CHLRE_02g143200v5 (Alanine--tRNA ligase) in Chlamydomonas reinhardtii

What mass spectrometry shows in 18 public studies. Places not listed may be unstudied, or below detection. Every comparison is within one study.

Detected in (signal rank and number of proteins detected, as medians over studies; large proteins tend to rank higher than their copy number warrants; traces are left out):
cultured cells  rank 220 of 2300 (15 studies, middle half 180 to 430)

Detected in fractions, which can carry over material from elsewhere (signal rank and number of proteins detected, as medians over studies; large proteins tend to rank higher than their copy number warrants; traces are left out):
cultured cells, membranes  rank 180 of 1800 (1 study)
cultured cells, thylakoids  rank 370 of 2200 (1 study)
cultured cells, extracellular vesicles  rank 420 of 1400 (1 study)